**ROHU_018661, ATP synthase subunit O, mitochondrial in Labeo rohita**

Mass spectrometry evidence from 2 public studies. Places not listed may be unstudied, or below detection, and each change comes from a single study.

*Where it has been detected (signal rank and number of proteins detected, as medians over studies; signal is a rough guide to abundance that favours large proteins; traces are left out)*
kidney [#68 of 820 (1 study)]
intestine [#220 of 2000 (1 study)]
kidney (Labeo rohita with Edwardsiella tarda) [#150 of 660 (1 study)]